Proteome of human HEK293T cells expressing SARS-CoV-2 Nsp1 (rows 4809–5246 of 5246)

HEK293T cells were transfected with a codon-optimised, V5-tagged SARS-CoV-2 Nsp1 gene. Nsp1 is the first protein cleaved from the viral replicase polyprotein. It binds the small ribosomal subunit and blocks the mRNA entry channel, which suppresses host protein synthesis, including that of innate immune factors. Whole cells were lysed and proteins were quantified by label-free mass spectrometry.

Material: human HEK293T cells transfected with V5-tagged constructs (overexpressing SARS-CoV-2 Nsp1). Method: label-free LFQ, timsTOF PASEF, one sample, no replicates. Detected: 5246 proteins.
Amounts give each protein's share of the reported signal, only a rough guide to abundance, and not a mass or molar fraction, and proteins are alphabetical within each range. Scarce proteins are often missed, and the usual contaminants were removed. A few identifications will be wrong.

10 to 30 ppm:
* ABCC5 [O15440]
* ABCF3 [Q9NUQ8]
* ACBD5 [Q5T8D3]
* ACTR3B/ACTR3C [Q9P1U1]
* ADCY3 [O60266]
* AFTPH [Q6ULP2]
* AGPAT4 [Q9NRZ5]
* ALKBH8 [Q96BT7]
* ARHGAP12 [Q8IWW6]
* ARHGAP19 [Q14CB8]
* ARL13B [Q3SXY8]
* ARMCX3 [Q9UH62]
* ARSB [P15848]
* ATM [Q13315]
* ATP7A [Q04656]
* ATRIP [Q8WXE1]
* BBS2 [Q9BXC9]
* BCAR1 [P56945]
* BCAS3 [Q9H6U6]
* BOLA1 [Q9Y3E2]
* BRIP1 [Q9BX63]
* C17orf75 [Q9HAS0]
* C19orf25 [Q9UFG5]
* C5orf22 [Q49AR2]
* CAMKV [Q8NCB2]
* CAV1 [Q03135]
* CBX8 [Q9HC52]
* CCNA2 [P20248]
* CDR2 [Q01850]
* CEP290 [O15078]
* CFAP298 [P57076]
* CHEK1 [O14757]
* CHM [P24386]
* CIT [O14578]
* CLEC16A [Q2KHT3]
* CLN3 [Q13286]
* COBLL1 [Q53SF7]
* COMMD10 [Q9Y6G5]
* CRELD2 [Q6UXH1]
* CRYBG3 [Q68DQ2]
* CUL7 [Q14999]
* DENND11 [A4D1U4]
* DGKZ [Q13574]
* DNAJC16 [Q9Y2G8]
* DSE [Q9UL01]
* EAPP [Q56P03]
* EHBP1 [Q8NDI1]
* EME1 [Q96AY2]
* EMSY [Q7Z589]
* EOGT [Q5NDL2]
* ERBB2 [P04626]
* ERVK3-1 [B3KNS4]
* ETNK1 [Q9HBU6]
* FAM171A2 [A8MVW0]
* FAM210A [Q96ND0]
* FAM234A [Q9H0X4]
* FAR1 [Q8WVX9]
* FAT1 [Q14517]
* FDX1 [P10109]
* FHIT [P49789]
* FLYWCH1 [Q4VC44]
* FSAF1 [Q8NDD1]
* GALK2 [Q01415]
* GALT [P07902]
* GDAP1 [Q8TB36]
* GID4 [Q8IVV7]
* GNPTAB [Q3T906]
* GOLM2 [Q6P4E1]
* GOLPH3L [Q9H4A5]
* GPALPP1 [Q8IXQ4]
* GPC3/ERO1A [P51654]
* GSS [P48637]
* GTF3A [Q92664]
* GTSF1 [Q8WW33]
* GULP1 [Q9UBP9]
* HLA-C [P10321]
* IFT81 [Q8WYA0]
* INIP [Q9NRY2]
* ITPRIP [Q8IWB1]
* JADE3 [Q92613]
* KCNAB2 [Q13303]
* KDM4D [Q6B0I6]
* KDM5A [P29375]
* KIF1A [Q12756]
* KLC3 [Q6P597]
* LARP1B [Q659C4]
* LIAS [O43766]
* LONP2 [Q86WA8]
* MAN2A2 [P49641]
* MAN2C1 [Q9NTJ4]
* MAPK9 [P45984]
* MBIP [Q9NS73]
* MECOM [Q03112]
* METAP1D [Q6UB28]
* MLXIP [Q9HAP2]
* MOXD1 [Q6UVY6]
* MRPL18 [Q9H0U6]
* MRRF [Q96E11]
* MSRB2 [Q9Y3D2]
* MTFP1 [Q9UDX5]
* MTFR1L [Q9H019]
* MTMR14 [Q8NCE2]
* MTO1 [Q9Y2Z2]
* NAV1 [Q8NEY1]
* NEDD4 [P46934]
* NELFE [P18615]
* NEU1 [Q99519]
* NGRN [Q9NPE2]
* NPAT [Q14207]
* NRM [Q8IXM6]
* NRP1 [O14786]
* NSMCE4A [Q9NXX6]
* NUDT8 [Q8WV74]
* ODF2 [Q5BJF6]
* OGA [O60502]
* OGFOD3 [Q6PK18]
* PAAF1 [Q9BRP4]
* PAK1 [Q13153]
* PARVA [Q9NVD7]
* PBXIP1 [Q96AQ6]
* PCBD2 [Q9H0N5]
* PCDH9 [Q9HC56]
* PDF [Q9HBH1]
* PDLIM4 [P50479]
* PEX6 [Q13608]
* PHACTR4 [Q8IZ21]
* PHC1 [P78364]
* PHLDB1 [Q86UU1]
* PIPSL [A2A3N6]
* PLCH1 [Q4KWH8]
* POLB [P06746]
* POMGNT1 [Q8WZA1]
* POMT2 [Q9UKY4]
* POP7 [O75817]
* PPP1R12C [Q9BZL4]
* PPP3CB [P16298]
* PRKD2 [Q9BZL6]
* PRPF18 [Q99633]
* PTPRA [P18433]
* PTPRJ [Q12913]
* RAB39A [Q14964]
* RABEP2 [Q9H5N1]
* RAD51C [O43502]
* RASA2 [Q15283]
* RBM5 [P52756]
* RBM7 [J3KPD3]
* RC3H2 [Q9HBD1]
* RCOR3 [Q9P2K3]
* RELL1 [Q8IUW5]
* RNF31 [Q96EP0]
* RNF7 [Q9UBF6]
* RPIA [P49247]
* RRAS2 [P62070]
* RUFY2 [Q8WXA3]
* RUFY3 [Q7L099]
* SAC3D1 [A6NKF1]
* SAP130 [Q9H0E3]
* SCML1 [Q9UN30]
* SEPTIN10 [Q9P0V9]
* SGSH [P51688]
* SH3D19 [Q5HYK7]
* SIK3 [Q9Y2K2]
* SIKE1 [Q9BRV8]
* SIN3B [O75182]
* SLC26A2 [P50443]
* SLC29A1 [Q99808]
* SLC38A2 [Q96QD8]
* SLC41A3 [Q96GZ6]
* SMURF2 [Q9HAU4]
* SMYD2 [Q9NRG4]
* SMYD4 [Q8IYR2]
* SNRNP35 [Q16560]
* SPG11 [Q96JI7]
* SRA1 [Q9HD15]
* STAT5B [P51692]
* STK38L [Q9Y2H1]
* SVIL [O95425]
* SYNRG [Q9UMZ2]
* SYVN1 [Q86TM6]
* TAF1C [Q15572]
* TAF2 [Q6P1X5]
* TAF7 [Q15545]
* TBC1D22A [Q8WUA7]
* TDP1 [Q9NUW8]
* TEPSIN [Q96N21]
* TIMM10B [Q9Y5J6]
* TIPIN [Q9BVW5]
* TMEM231 [Q9H6L2]
* TMPPE [Q6ZT21]
* TRAF6 [Q9Y4K3]
* TRDMT1 [O14717]
* TRIM9 [Q9C026]
* TRMT61B [Q9BVS5]
* TRNAU1AP [Q9NX07]
* TSEN15 [Q8WW01]
* TTC13 [Q8NBP0]
* TTI2 [Q6NXR4]
* UCK1 [Q9HA47]
* ULK3 [Q6PHR2]
* USP22 [Q9UPT9]
* USP25 [Q9UHP3]
* USP8 [P40818]
* VPS13D [Q5THJ4]
* VPS26B [Q4G0F5]
* VPS39 [Q96JC1]
* WASHC2A [Q641Q2]
* WDR35 [Q9P2L0]
* WEE1 [P30291]
* WNK2 [Q9Y3S1]
* XXYLT1 [Q8NBI6]
* ZBTB24 [O43167]
* ZBTB40 [Q9NUA8]
* ZCCHC17 [Q9NP64]
* ZDBF2 [Q9HCK1]
* ZFYVE9 [O95405]
* ZNF184 [Q99676]
* ZNF292 [O60281]
* ZNF444 [Q8N0Y2]
* ZNF687 [Q8N1G0]
* ZNF689 [Q96CS4]
* ZNF711 [Q9Y462]
* ZNHIT6 [Q9NWK9]

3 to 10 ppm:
* ABR [Q12979]
* ACADL [P28330]
* ADAM15 [Q13444]
* ADARB1 [P78563]
* ADCK1 [Q86TW2]
* ADGRL3 [Q9HAR2]
* AGO1 [Q9UL18]
* AKAP10 [O43572]
* AKAP11 [Q9UKA4]
* AMFR [Q9UKV5]
* AMPH [P49418]
* ANKRD11 [Q6UB99]
* APOBEC3B [Q9UH17]
* ARF6 [P62330]
* ARHGAP21 [Q5T5U3]
* ARHGAP22 [Q7Z5H3]
* ARHGEF18 [Q6ZSZ5]
* ASXL2 [Q76L83]
* ATP6V1D [Q9Y5K8]
* BAG4 [O95429]
* BBX [Q8WY36]
* BCAP29 [Q9UHQ4]
* BCORL1 [Q5H9F3]
* BUB1 [O43683]
* C1orf198 [Q9H425]
* CALCOCO2 [Q13137]
* CAMK4 [Q16566]
* CARMIL1 [Q5VZK9]
* CASP10 [Q92851]
* CASP8AP2 [Q9UKL3]
* CC2D1A [Q6P1N0]
* CCDC77 [Q9BR77]
* CCDC9 [Q9Y3X0]
* CCNYL1 [Q8N7R7]
* CCP110 [O43303]
* CDC20 [Q12834]
* CDIPT [O14735]
* CDK2AP1/CDK2AP2 [O14519]
* CDKN2AIP [Q9NXV6]
* CENPI [Q92674]
* CENPT [Q96BT3]
* CEP350 [Q5VT06]
* CHSY1 [Q86X52]
* CIC [Q96RK0]
* CLK2 [P49760]
* CLUAP1 [Q96AJ1]
* CNOT4 [O95628]
* CNTRL [Q7Z7A1]
* COL6A1 [P12109]
* CPEB4 [Q17RY0]
* CREB5 [Q02930]
* DEPDC5 [O75140]
* DHRS1 [Q96LJ7]
* DHRS11 [Q6UWP2]
* DNTTIP1 [Q9H147]
* DOCK9 [Q9BZ29]
* DTNB [O60941]
* DUSP11 [O75319]
* E2F6 [O75461]
* EAF1 [Q96JC9]
* EDEM3 [Q9BZQ6]
* EEPD1 [Q7L9B9]
* EHD3 [Q9NZN3]
* ELF1 [P32519]
* ELMO2 [Q96JJ3]
* ERCC5 [P28715]
* ERO1B [Q86YB8]
* ESCO1 [Q5FWF5]
* ESPL1 [Q14674]
* EVI5L [Q96CN4]
* FAM118A [Q9NWS6]
* FAM53C [Q9NYF3]
* FBRS [Q9HAH7]
* FBXL18 [Q96ME1]
* FMNL3 [Q8IVF7]
* FPGS [Q05932]
* GALNT4 [Q8N4A0]
* GATAD1 [Q8WUU5]
* GCA [P28676]
* GEN1 [Q17RS7]
* GON4L [Q3T8J9]
* GPATCH2L [Q9NWQ4]
* GYG2 [O15488]
* ING4 [Q9UNL4]
* INTS12 [Q96CB8]
* INTS6L [Q5JSJ4]
* ISL2/ISL1 [Q96A47]
* ITPRID2 [P28290]
* JMJD1C [Q15652]
* KANSL1 [Q7Z3B3]
* KBTBD8 [Q8NFY9]
* KDM4A [O75164]
* KDM5B [Q9UGL1]
* KDM5C [P41229]
* KHDC4 [Q7Z7F0]
* KIFC1 [Q9BW19]
* KLHL13/KLHL9 [Q9P2N7]
* LAMC1 [P11047]
* LGMN [Q99538]
* LPIN3 [Q9BQK8]
* MAGI3 [Q5TCQ9]
* MAN2B2 [Q9Y2E5]
* MAPKAPK5 [Q8IW41]
* MDK [P21741]
* MED13 [Q9UHV7]
* MED21 [Q13503]
* MED26 [O95402]
* MED31 [Q9Y3C7]
* MEX3C/MEX3B [Q5U5Q3]
* MIB1 [Q86YT6]
* MLLT10 [P55197]
* MON1B [Q7L1V2]
* MSL3 [Q8N5Y2]
* NAPB [Q9H115]
* NBEA [Q8NFP9]
* NCOA6 [Q14686]
* NFAT5 [O94916]
* NFKBIL1 [Q9UBC1]
* NOL12 [Q9UGY1]
* OGFRL1 [Q5TC84]
* OVCA2 [Q8WZ82]
* PCGF2 [P35227]
* PCLAF [Q15004]
* PDE4DIP [Q5VU43]
* PEX12 [O00623]
* PIK3R2 [O00459]
* PIMREG [Q9BSJ6]
* PKN3 [Q6P5Z2]
* PKNOX1 [P55347]
* PLCB1 [Q9NQ66]
* PLIN2 [Q99541]
* POC5 [Q8NA72]
* PPM1H [Q9ULR3]
* PPP1R14A [Q96A00]
* PPP1R37 [O75864]
* PUS3 [Q9BZE2]
* PYROXD1 [Q8WU10]
* RAD51 [Q06609]
* RALB [P11234]
* RECQL4 [O94761]
* REL [Q04864]
* RNF169 [Q8NCN4]
* RPUSD3 [Q6P087]
* RRM2B [Q7LG56]
* RRN3 [Q9NYV6]
* SEC61G [P60059]
* SGO2 [Q562F6]
* SH3BGRL [O75368]
* SHCBP1 [Q8NEM2]
* SIRT2 [Q8IXJ6]
* SIRT5 [Q9NXA8]
* SKP2 [Q13309]
* SLC11A2 [P49281]
* SLC12A6 [Q9UHW9]
* SLC25A44 [Q96H78]
* SLIT2 [O94813]
* SMARCAL1 [Q9NZC9]
* SNAPIN [O95295]
* SNX30 [Q5VWJ9]
* SNX8 [Q9Y5X2]
* SPAST [Q9UBP0]
* SPC25 [Q9HBM1]
* SYNE3 [Q6ZMZ3]
* TADA2B [Q86TJ2]
* TAF1B [Q53T94]
* TAF8 [Q7Z7C8]
* TAP2 [Q03519]
* TAPT1 [Q6NXT6]
* TBC1D20 [Q96BZ9]
* TBC1D22B [Q9NU19]
* TBX2 [Q13207]
* TDRD7 [Q8NHU6]
* TFAP4 [Q01664]
* TICRR [Q7Z2Z1]
* TK1 [P04183]
* TM2D3 [Q9BRN9]
* TMED9 [Q9BVK6]
* TMEM120B [A0PK00]
* TMEM131 [Q92545]
* TNFRSF10B [O14763]
* TRAF3 [Q13114]
* TRAF4 [Q9BUZ4]
* TRIM26 [Q12899]
* TRPT1 [Q86TN4]
* TSC22D4 [Q9Y3Q8]
* TSPYL1 [Q9H0U9]
* TTC17 [Q96AE7]
* UGGT2 [Q9NYU1]
* UNC5B [Q8IZJ1]
* USP33 [Q8TEY7]
* UTP11 [Q9Y3A2]
* VEZT [Q9HBM0]
* WDR54 [Q9H977]
* WDR7 [Q9Y4E6]
* WDR73 [Q6P4I2]
* WDR76 [Q9H967]
* YIPF6 [Q96EC8]
* ZBTB2 [Q8N680]
* ZBTB3 [Q9H5J0]
* ZBTB44 [Q8NCP5]
* ZBTB9 [Q96C00]
* ZCCHC12/ZCCHC18 [Q6PEW1]
* ZCCHC9 [Q8N567]
* ZKSCAN1 [P17029]
* ZNF335 [Q9H4Z2]
* ZNF385A [Q96PM9]
* ZNF48 [Q96MX3]
* ZNF483 [Q8TF39]
* ZNF507 [Q8TCN5]
* ZNF608 [Q9ULD9]
* ZNF703 [Q9H7S9]
* ZWINT [O95229]

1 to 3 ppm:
* ADGRE5 [P48960]
* MLX [Q9UH92]
* PRKCZ [Q05513]
* ZNF7 [P17097]